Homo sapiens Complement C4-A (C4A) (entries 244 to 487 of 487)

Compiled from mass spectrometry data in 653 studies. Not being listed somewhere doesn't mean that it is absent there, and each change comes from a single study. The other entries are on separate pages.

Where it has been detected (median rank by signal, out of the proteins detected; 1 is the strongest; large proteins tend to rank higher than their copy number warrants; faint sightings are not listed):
- T47D cells  #3300 of 4800 (1 study)
- HEK293T cells  #4300 of 7800 (3 studies, 3100 to 5000)
- SEM cells  #4400 of 8100 (1 study)
- mesangial cells  #4100 of 6800 (1 study)
- 1BR3-hTERT cells  #4300 of 7400 (1 study)
- 1321N1 cells  #5200 of 11000 (1 study)
- PEO1 cells  #4000 of 6300 (1 study)
- MDA-MB-468 cells  #5300 of 11000 (1 study)
- mesenchymal stem cells  #4300 of 6800 (1 study)
- dermal microvascular endothelial cells  #4200 of 6500 (1 study)
- NCI-H660 cells  #5300 of 9500 (1 study)
- BE(2)-C cells  #4800 of 7400 (1 study)
- mobilized peripheral blood CD34+ cells  #5200 of 8300 (1 study)
- HMy2.C1R cells  #5100 of 7700 (1 study)
- MCF7 cells  #5500 of 8000 (2 studies, 4900 to 6100)
- HCT116 cells  #6400 of 11000 (1 study)
- SK-MEL-28 cells  #6500 of 11000 (1 study)
- NALM-6 cells  #5600 of 8100 (1 study)

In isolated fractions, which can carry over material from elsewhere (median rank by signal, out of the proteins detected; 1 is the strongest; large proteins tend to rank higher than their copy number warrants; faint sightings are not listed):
- blood plasma, depleted of abundant proteins (Homo sapiens with Salmonella enterica)  #2 of 350 (1 study)
- iPSC-derived astrocytes, culture medium  #6 of 3100 (1 study)
- blood serum, pH 11 detergent phase fraction  #3 of 160 (1 study)
- pericardial fluid, depleted of abundant proteins  #5 of 380 (1 study)
- blood serum, pH 3 detergent phase fraction  #4 of 140 (1 study)
- blood serum, pH 7 detergent phase fraction  #5 of 170 (1 study)
- HepG2 cells, culture medium  #13 of 1100 (1 study)
- cerebrospinal fluid, depleted of abundant proteins  #10 of 730 (4 studies, 2 to 130)
- cerebral organoids, extracellular vesicles  #15 of 1300 (1 study)
- aqueous humor, depleted of abundant proteins  #10 of 530 (1 study)
- hemodialysis filter membrane eluate, eluate  #14 of 1000 (1 study)
- ascites, depleted of abundant proteins  #9 of 420 (1 study)
- amniotic fluid, depleted of abundant proteins (Homo sapiens with Human cytomegalovirus)  #18 of 960 (1 study)
- blood plasma, extracellular vesicles (Homo sapiens with Leishmania infantum)  #11 of 300 (1 study)
- blood plasma, depleted of abundant proteins  #17 of 550 (34 studies, middle half 8 to 52)
- blood serum, extracellular vesicles (Homo sapiens with Mycobacterium tuberculosis)  #15 of 390 (1 study)
- blood plasma, low molecular weight peptides  #4 of 26 (1 study)
- blood plasma, extracellular vesicles  #25 of 810 (11 studies, middle half 16 to 31)
- skin, cellular extract  #36 of 1500 (1 study)
- HepaRG cells, culture medium  #15 of 260 (1 study)
- liver, microsomes  #65 of 3800 (1 study)
- blood serum, extracellular vesicles  #28 of 580 (2 studies, 14 to 42)
- blood serum, peptide fraction  #14 of 140 (1 study)
- blood serum, pH 11 aqueous phase fraction  #16 of 180 (1 study)
- bronchoalveolar lavage fluid, depleted of abundant proteins  #33 of 720 (1 study)
- carotid atherosclerotic plaque, extracellular vesicles  #37 of 900 (1 study)
- bronchial epithelial cells, mucus  #79 of 4000 (1 study)
- platelets, secretome  #60 of 1900 (1 study)
- LN-18 cells, culture medium  #32 of 510 (1 study)
- blood serum, depleted of abundant proteins  #30 of 440 (15 studies, middle half 4 to 59)
- salivary pellicle, 3-min pellicle  #31 of 470 (1 study)
- blood plasma, perchloric acid-soluble fraction  #39 of 660 (1 study)
- plasma cells, cell surface  #91 of 3500 (1 study)
- brain microvessels, microvessels  #62 of 1600 (1 study)
- bone marrow, extracellular vesicles  #50 of 950 (1 study)
- H1975 cells, culture medium  #59 of 1200 (1 study)
- wound fluid, peptide fraction (<30 kDa filtrate)  #52 of 840 (1 study)
- blood plasma, bead-enriched proteins  #28 of 240 (1 study)
- nasal epithelial cells, mucus  #130 of 4000 (1 study)
- cerebrospinal fluid, bead-enriched fraction  #60 of 880 (1 study)
- blood serum, pH 7 aqueous phase fraction  #27 of 170 (1 study)
- aorta, anion exchange late peak  #73 of 1200 (1 study)
- glomerulus, extracellular matrix-enriched fraction  #73 of 1100 (1 study)
- placenta, extracellular matrix  #77 of 1100 (1 study)
- engineered vascular tissue, ECM-enriched extract (guanidine)  #210 of 7800 (1 study)
- HEK293T cells, lysosomes  #130 of 2600 (1 study)
- aorta, anion exchange early peak  #88 of 1200 (1 study)
- aortic valve, extracellular vesicles  #79 of 900 (1 study)
- palmar fascia, decellularized extracellular matrix  #58 of 430 (1 study)
- B cells, cell surface  #55 of 380 (1 study)
- dental calculus, insoluble fraction (microbial community with Homo sapiens)  #50 of 290 (1 study)
- cancer-associated fibroblasts, culture medium  #63 of 440 (1 study)
- blood serum, pH 3 aqueous phase fraction  #34 of 130 (1 study)
- cord blood plasma, depleted of abundant proteins  #37 of 140 (1 study)
- cerebrospinal fluid, extracellular vesicles  #110 of 1300 (1 study)
- aorta, heparin cation exchange peak  #140 of 1900 (1 study)
- blood, depleted of abundant proteins  #86 of 710 (1 study)
- MDA-MB-231 cells, culture medium  #160 of 2500 (2 studies, 110 to 210)
- JEG-3 cells, extracellular vesicles  #140 of 1600 (1 study)
- T24 cells, extracellular matrix  #100 of 880 (1 study)
- aorta, whole extract  #140 of 1200 (1 study)
- omentum, extracellular matrix  #120 of 730 (1 study)
- endometrial tumor, extracellular vesicles  #140 of 900 (1 study)
- iPSC-derived cardiac fibroblast matrix, decellularized extracellular matrix  #340 of 5700 (1 study)
- J82 cells, extracellular matrix  #94 of 430 (1 study)
- UM-UC-3 cells, extracellular matrix  #120 of 650 (1 study)
- circulating angiogenic cells, culture medium  #160 of 1100 (1 study)
- B cells, cell surface (Homo sapiens with Human gammaherpesvirus 4)  #100 of 410 (1 study)
- HEK293T cells, culture medium  #200 of 1600 (1 study)
- urine, extracellular vesicles  #240 of 2200 (2 studies, 140 to 350)
- primary NK cells, extracellular vesicles  #240 of 1700 (1 study)
- lung scaffold, decellularized extracellular matrix  #140 of 480 (1 study)
- HCC4006 cells, culture medium  #200 of 850 (1 study)
- HIPEC cells, extracellular vesicles  #340 of 2200 (1 study)
- skin, amyloid fibril extract  #320 of 1900 (1 study)
- breast fibroblasts, extracellular vesicles  #330 of 1900 (1 study)
- ascites, extracellular vesicles  #380 of 2400 (2 studies, 17 to 740)
- PANC-1 cells, extracellular vesicles  #410 of 2500 (1 study)
- H3255 cells, culture medium  #250 of 840 (1 study)
- HIPEC cells, extracellular vesicles (Homo sapiens with Human betaherpesvirus 5)  #420 of 2300 (1 study)
- HCC4018 cells, culture medium  #340 of 1500 (1 study)
- glioblastoma cells, culture medium  #460 of 2400 (1 study)
- keratinocytes, integrin adhesion complexes  #370 of 1500 (1 study)
- JEG-3 cells, extracellular vesicles (Homo sapiens with Zika virus)  #400 of 1600 (1 study)
- MDA-MB-231 cells, extracellular vesicles  #510 of 2000 (1 study)
- 3D bone model, culture medium  #560 of 2300 (1 study)
- cerebral cortex, microvessels  #1000 of 6100 (1 study)
- breast adipose tissue, extracellular vesicles  #630 of 2300 (1 study)
- engineered vascular tissue, soluble extract  #1400 of 8100 (1 study)
- HBEC34-KT cells, culture medium  #1200 of 5000 (1 study)
- A549 cells, late endosomes (Homo sapiens with Influenza A virus)  #1500 of 7200 (1 study)

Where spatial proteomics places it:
- cytosol (UniProt gives secreted and synapse)  NCI-H1975 cells
- plasma membrane  SGBS preadipocytes

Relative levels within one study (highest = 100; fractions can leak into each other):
- autonomic ganglia cancer cell lines 100, bone cancer cell lines 57, thyroid cancer cells 47, pleura cancer cell lines 45, down to large intestine cancer cell lines 19
- hepatocytes 100, Kupffer cells 9, hepatic stellate cells 1
- stromal vascular fraction 100, white adipose tissue 35, adipocytes 7
- HepG2 cells 100, SNU-387 cells 46, Huh7 cells 41, SNU-182 cells 18, down to PLC/PRF/5 cells 2
- HepG2 cells 100, GAMG cells 1, MCF7 cells 1, Jurkat cells 1, down to K562 cells 1
- HepG2 cells 100, SNU-387 cells 45, Huh7 cells 40, SNU-182 cells 18, down to PLC/PRF/5 cells 2
- GIN31 cells 100, GIN28 cells 36, GIN8 cells 31, astrocytes 16
- GIN31 cells membranes 100, GIN8 cells membranes 38, GIN28 cells membranes 28, astrocytes membranes 9
- gastric tumor stroma 100, gastric tumor tissue immune cells 49, gastric tumor tissue 26
- fractions of aorta: anion exchange early peak 100, anion exchange late peak 94, whole extract 38
- fractions of aorta: anion exchange late peak 100, heparin cation exchange peak 56, whole extract 48
- fractions of MDA-MB-231 cells: large extracellular vesicles 100, small extracellular vesicles 86, motile vesicles 22, blebbisomes 11

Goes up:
- 6 Gy irradiation (48 h) vs untreated, in PBRM1 knockout cells — human 1BR3-hTERT immortalized fibroblasts — 2-fold (n=2)
- bleomycin (60 ug/mL, 72 h) vs DMSO control — human A549 lung adenocarcinoma cells — 1.6-fold (n=5)
- influenza A virus infection (18 h) vs mock — human A549 cells — 5.8-fold (n=3)
- term vs second trimester gestation — extracellular vesicles isolated from human amniotic fluid — 3.1-fold (n=6)
- Alzheimer's disease vs age-matched controls — angular gyrus of human brain, sarkosyl-insoluble fraction — 2.1-fold (n=44)
- gastric carcinoma after surgery vs healthy controls — low molecular weight protein fraction of human serum — 1.6-fold (n=13)
- c9+FTLD-TDP vs healthy control — brain tissue from human donors — 2.5-fold (n=10)
- tazemetostat vs DMSO, wild-type HIV-1 infection — human CD4+ T cells infected in vitro with wild-type HIV-1 — 1.9-fold (n=6)
- 0.1% blood spike-in vs no blood — cerebrospinal fluid from human donors — 1.8-fold (n=4)
- 1% blood spike-in vs no blood — cerebrospinal fluid from human donors — 3.5-fold (n=4)
- colorectal cancer vs adenoma — colorectal carcinoma tissue vs colorectal adenoma tissue — 1.8-fold (n=30)
- 1% O2 vs 20% O2 for 7 days — primary human coronary artery endothelial cells cultured for 7 days — 1.9-fold (n=5)
- conversion into adipocyte-like cells vs non-converted fibroblasts — normal human dermal fibroblasts cultured in vitro — 6.2-fold (n=6)
- normal human serum vs heat-inactivated human serum — purified Chlamydia trachomatis L2 elementary bodies after incubation with human serum — quantified only in normal serum (n=3)
- toxic epidermal necrolysis vs healthy skin — pan-cytokeratin-positive keratinocytes laser-microdissected from FFPE skin biopsies of people — 3.1-fold (n=5)
- Alzheimer's disease (Braak 4-6) vs non-demented controls (Braak 0-3) — frontal cortex tissue homogenates from human donors — 1.5-fold (n=30)
- cerebral amyloid angiopathy vs non-demented controls (Braak 0-3) — frontal cortex tissue homogenates from human donors — 2.2-fold (n=5)
- chloroquine vs untreated — human Hap1 cells — 5.8-fold (n=2)
- AOX expression in COX6B1 knockout vs COX6B1 knockout — human HEK293 cells — 2.4-fold (n=3)
- LYSET knockout vs wild type — lysosomes purified from human HEK293T cells — 6.3-fold (n=3)
- venetoclax-azacitidine resistant subline vs parental — human HL-60 acute myeloid leukemia cells — quantified only in resistant (n=4)
- CAVIN1 knockdown vs non-targeting control siRNA — human HT-29 colorectal adenocarcinoma cells — 1.7-fold (n=6)
- SARS-CoV-2 infection (24 h) vs mock — human Huh7 cells — 1.5-fold (n=3)
- 10 mM FAC with copper vs untreated — human Huh7 hepatoma cells — 1.5-fold (n=4)
- Ngn2-induced neurons (18 days) vs hiPSCs — human hiPSC-derived Ngn2-induced neurons vs human hiPSCs — 11-fold (n=2)
- aneurysm tissue without thrombus vs control aorta — infrarenal abdominal aorta tissue from human adults — 2.7-fold (n=5)
- CTL019 CAR-T cells (3 days) vs no CAR-T cells, non-targeting control — human JeKo-1 mantle cell lymphoma cells with CRISPR activation — 38-fold (n=3)
- pitavastatin (24 h) vs DMSO, in LacZ-expressing cells — chronically BRAF-inhibitor adapted human K029A melanoma cells — 1.7-fold (n=3)
- ATP6V1E1 knockdown vs non-targeting control — lysosomes isolated by Lyso-IP from human K562 CRISPRi cells (total lysosomal extract) — 3.3-fold (n=3)
- imatinib-resistant ImR vs parental K562, both drug-free — human K562 chronic myeloid leukemia cells and their imatinib-resistant derivative ImR — 2-fold (n=4)
- compound T (48 h) vs DMSO — human LNCaP cells — 3.9-fold (n=3)
- cisplatin-resistant vs cisplatin-sensitive — human MDA-MB-231 triple-negative breast cancer cells — 2-fold (n=3)
- palbociclib (7 days) vs DMSO, in serum-containing medium — human MDA-MB-231 breast cancer cells — 5-fold (n=2)
- palbociclib (7 days) vs DMSO, serum-free medium for the last 24 h — human MDA-MB-231 breast cancer cells — 1.9-fold (n=3)
- talazoparib (50 nM, 48 h) vs DMSO — human MEL202 uveal melanoma cells with SF3B1 R625G mutation — 1.3-fold (n=3)
- DOT1L inhibitor plus EZH2 inhibitor vs DMSO — human OCI-Ly18 diffuse large B cell lymphoma cells — 2-fold (n=4)
- doxycycline-induced CDS2 knockout vs DMSO vehicle — human OMM2.5 uveal melanoma cells expressing Cas9 with a doxycycline-inducible CDS2 sgRNA — 1.9-fold (n=3)
- BCL2 inhibitor (72 h) vs DMSO — human high-grade serous ovarian cancer cells — 3-fold (n=3)
- 500 nM brequinar (7 days) vs DMSO — human PaTu-8902 pancreatic cancer cells — 1.8-fold (n=3)
- 5 uM brequinar (7 days) vs DMSO — human PaTu-8902 pancreatic cancer cells — 2.4-fold (n=3)
- day 3 vs day 0 of neuronal induction, 2D culture — human ReNcell neural stem cells differentiated into neurons — 3.1-fold (n=2)
- day 8 vs day 0 of neuronal induction, 2D culture — human ReNcell neural stem cells differentiated into neurons — 4.3-fold (n=2)
- day 18 vs day 0 of neuronal induction, 2D culture — human ReNcell neural stem cells differentiated into neurons — 3.5-fold (n=2)
- day 3 vs day 0 of neuronal induction, 3D culture — human ReNcell neural stem cells differentiated into neurons — 1.8-fold (n=2); this study has 2 more such comparisons
- CTCF degradation by IAA (48 h) vs untreated — human SEM B-cell acute lymphoblastic leukemia cells carrying an auxin-inducible degron on CTCF — 1.4-fold (n=3)
- rosiglitazone vs DMSO (8 days) — in vitro differentiated human SGBS adipocytes — 2.5-fold (n=3)
- heterozygous USP7 knockout vs wild type, undifferentiated — human SH-SY5Y neuroblastoma cells — 2.4-fold (n=3)
- 2 days after wounding vs 1 day after wounding — full-thickness skin biopsies from leg wounds of healthy older adults — 1.7-fold (n=14)
- 7 days after wounding vs 1 day after wounding — full-thickness skin biopsies from leg wounds of healthy older adults — 1.8-fold (n=14)
- elderly vs young — laser-microdissected substantia nigra of human post-mortem brain — 3-fold (n=7)
- hypoxia vs normoxia, both at pH 7.4 — human SW1222 colorectal cancer cells — 2-fold (n=3)
- hypoxia vs normoxia, both at pH 6.4 — human SW1222 colorectal cancer cells — 2-fold (n=3)
- early-onset Alzheimer's disease vs age-matched cognitively unimpaired younger controls — post-mortem middle temporal lobe grey matter from human donors — 2.4-fold (n=11)
- late-onset Alzheimer's disease vs age-matched cognitively unimpaired older controls — post-mortem middle temporal lobe grey matter from human donors — 2.3-fold (n=31)
- MVA infection (4 h) vs mock-infected (4 h) — PMA-differentiated human THP-1 macrophages — 2.2-fold (n=2)
- MVA infection (12 h) vs mock-infected (12 h) — PMA-differentiated human THP-1 macrophages — 4.1-fold (n=2)
- MVA infection with cytosine arabinoside (12 h) vs mock-infected (12 h) — PMA-differentiated human THP-1 macrophages — 3.4-fold (n=2)
- PMA-differentiated M0 macrophages vs undifferentiated THP-1 monocytes — PMA-differentiated human THP-1 macrophages vs human THP-1 cells — 2.4-fold (n=3)
- fucoidan (50 µg/ml) vs no fucoidan, both M2-like polarized — PMA-differentiated human THP-1 macrophages — 1.8-fold (n=3)
- CKD stage 3 vs healthy controls — urine of adult people — 2.9-fold (n=6)
- CKD stage 5 vs healthy controls — urine of adult people — 11-fold (n=6)
- CKD stage 5 vs CKD stage 1 — urine of adult people — 7.7-fold (n=9)
- reconditioning with whole blood vs decellularized — tissue-engineered human veins — 4.5-fold (n=15)
- MS chronic inactive lesion vs control white matter — laser-microdissected formalin-fixed post-mortem human brain tissue — 3.8-fold (n=3)

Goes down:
- adrenocortical tumour vs normal adrenal tissue — adrenal gland tissue from children — 2.1-fold (n=32)
- EBV infection (4 days) vs uninfected — primary B cells isolated from human peripheral blood and cultured — 2.8-fold (n=3)
- EBV infection (7 days) vs uninfected — primary B cells isolated from human peripheral blood and cultured — 2.9-fold (n=3)
- triple-negative breast tumor vs matched adjacent non-tumor tissue — surgically resected breast tissue from patients with triple-negative breast cancer — 2.1-fold (n=9)
- 100 µM vemurafenib vs DMSO control (1 h) — cultured human dermal microvascular endothelial cells from foreskin — 1.6-fold (n=3)
- rosiglitazone vs solvent control — adipocytes differentiated in culture from stromal vascular fraction cells of human subcutaneous adipose tissue — 2.8-fold (n=7)
- orthochromatic stage vs polychromatophilic stage — FACS-sorted erythroid cells from in vitro differentiation of human CD34+ hematopoietic stem and progenitor cells — 1.5-fold (n=4)
- COX6B1 knockout vs wild type — human HEK293 cells — 2.5-fold (n=3)
- 5 µM tebufenpyrad (24 h) vs DMSO solvent control — culture medium of differentiated human HepaRG cells — 2.3-fold (n=3)
- 10 µM tebufenpyrad (24 h) vs DMSO solvent control — culture medium of differentiated human HepaRG cells — 7.3-fold (n=3)
- 10 µM tebufenpyrad vs DMSO solvent control, 8 h — culture medium of differentiated human HepaRG cells — 3.7-fold (n=3)
- 10 µM tebufenpyrad vs DMSO solvent control, 24 h — culture medium of differentiated human HepaRG cells — 3.8-fold (n=3)
- MERS-CoV infection (24 h) vs mock — human Huh7 hepatoma cells — 1.3-fold (n=3)
- Inflachromene (5 days) vs untreated — proliferative early-passage human IMR90 lung fibroblasts — 5.5-fold (n=3)
- serum starvation (0.01% FBS, 1 day) vs complete medium — proliferative early-passage human IMR90 lung fibroblasts — 2.1-fold (n=3)
- TNFα and IL-1β stimulation (14 days) vs unstimulated — small extracellular vesicles from the supernatant of human iPSC-derived astrocytes — quantified only in resting D14 (n=5)
- RNF19B activation vs non-targeting control, both after CTL019 CAR-T cells — human JeKo-1 mantle cell lymphoma cells with CRISPR activation — 15-fold (n=3)
- TGF-β1 (48 h) vs untreated — culture medium of human kidney PDGFRβ+ mesenchymal cells — 2-fold (n=3)
- TGF-β1 (72 h) vs untreated — culture medium of human kidney PDGFRβ+ mesenchymal cells — 2.1-fold (n=3)
- TGF-β1 (96 h) vs untreated — culture medium of human kidney PDGFRβ+ mesenchymal cells — 1.9-fold (n=3)
- M2a vs M1 polarization, both in 2D culture — human macrophages cultured on type I collagen — 3.1-fold (n=2)
- palbociclib (7 days) vs DMSO — serum-free culture medium of human MDA-MB-231 breast cancer cells — 1.9-fold (n=3)
- ATG9A knockout vs sgGAL4 control — human OVCAR-8 ovarian cancer cells — 1.5-fold (n=3)
- differentiated vs undifferentiated, wild type — human SH-SY5Y neuroblastoma cells — quantified only in Undiff WT (n=3)
- retinoic acid then retinoic acid plus TPA in 10% FBS for 6 days vs undifferentiated — human SH-SY5Y neuroblastoma cells — 7.5-fold (n=3)
- abrocitinib 4 weeks vs before treatment, lesional skin — skin tape strips from adults with moderate-to-severe atopic dermatitis, abrocitinib arm — 5-fold (n=11)
- stage T1 grade 2-3 vs stage Ta grade 1 tumours — urothelial bladder cancer tissue from patients — 1.9-fold (n=6)

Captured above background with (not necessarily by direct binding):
- streptolysin O pull-down vs GFP pull-down — pooled human plasma affinity-enriched on Strep-Tactin resin with a tagged bait — 5.4-fold (n=3, technical repeats)
- streptolysin O pull-down vs GFP pull-down, 50% plasma — pooled human plasma affinity-enriched on Strep-Tactin resin with a tagged bait — quantified only in SLO 50% (n=3, technical repeats)
- streptolysin O pull-down vs GFP pull-down, undiluted plasma — pooled human plasma affinity-enriched on Strep-Tactin resin with a tagged bait — quantified only in SLO 100% (n=3, technical repeats)
- streptolysin O pull-down vs C5a peptidase pull-down, undiluted plasma — pooled human plasma affinity-enriched on Strep-Tactin resin with a tagged bait — 2.1-fold (n=3, technical repeats)
- streptolysin O pull-down vs GFP alone, undiluted plasma — Strep-Tactin pull-downs from pooled human blood plasma — 20-fold (n=3, technical repeats)
- C5a peptidase pull-down vs GFP alone, undiluted plasma — Strep-Tactin pull-downs from pooled human blood plasma — 9.2-fold (n=3, technical repeats)
- streptolysin O pull-down vs GFP alone, plasma diluted to 50% — Strep-Tactin pull-downs from pooled human blood plasma — 2.4-fold (n=3, technical repeats)
- C5a peptidase pull-down vs GFP alone, plasma diluted to 50% — Strep-Tactin pull-downs from pooled human blood plasma — 2.5-fold (n=3, technical repeats)
- guanidine-extracted ECM-enriched fraction vs tissue lysis buffer soluble fraction — engineered vascular tissues (fibrin-based 3D hydrogels) from primary human aortic smooth muscle cells, deglycosylated — 8.7-fold (n=7)
- anti-ASPSCR1 IP vs control IgG IP — nuclear extracts of human FU-UR-1 renal cell carcinoma cells — 2.4-fold (n=2)

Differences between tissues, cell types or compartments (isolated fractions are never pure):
- late vs early endosomes, infected without amphotericin B — Homo sapiens A549 cells — 3.2-fold higher (n=3)
- adipocyte-fraction EVs vs stromal vascular fraction EVs — Homo sapiens extracellular vesicles — 6.2-fold higher (n=11)
- primary adipocytes vs stromal vascular fraction — Homo sapiens — 13-fold lower (n=7)
- anion exchange late peak vs protein extract — guanidine-HCl extracts of thoracic aortic aneurysm tissue from patients — 2-fold higher (n=4)
- anion exchange early peak vs protein extract — guanidine-HCl extracts of thoracic aortic aneurysm tissue from patients — 2.5-fold higher (n=3)
- EV-rich SEC fraction vs bulk protein SEC fraction — Homo sapiens ascites — 1.6-fold lower (n=12)
- immune-enriched vs tumor-enriched cellular neighborhood — archival FFPE triple-negative breast cancer tissue, laser-microdissected cellular neighborhoods — 3.8-fold higher (n=4)
- tumor cell regions vs cancer-associated fibroblast regions — Homo sapiens — 3.6-fold lower (n=3)
- hepatic stellate cells vs hepatocytes — Homo sapiens — 130-fold lower (n=3)
- HepG2 cells vs PH5CH hepatocytes — Homo sapiens — 6.5-fold higher (n=3)
- HLE cells vs PH5CH hepatocytes — Homo sapiens — 2.7-fold lower (n=3)
- liver sinusoidal endothelial cells vs hepatocytes — Homo sapiens — quantified only in Hepatocytes (n=3)
- MoVes vs small EVs — extracellular vesicles from human MDA-MB-231 breast cancer cells — 3.8-fold lower (n=3)
- extracellular vesicle fraction vs soluble factor fraction — serum-free conditioned medium of human MRC5 lung fibroblasts — 9.7-fold lower (n=5)
- stroma vs tumor epithelium — Homo sapiens — 5.6-fold higher (n=15)
- red blood cells vs dermal interstitial fluid — Homo sapiens — 620-fold lower (n=5)
- subacromial bursa vs supraspinatus tendon — Homo sapiens — 2.2-fold lower (n=7)
- whole adipose tissue vs stromal vascular fraction — Homo sapiens — 2-fold lower (n=7)
- white matter vs cortex in control brain — laser-microdissected formalin-fixed post-mortem human brain tissue — 3.1-fold higher (n=3)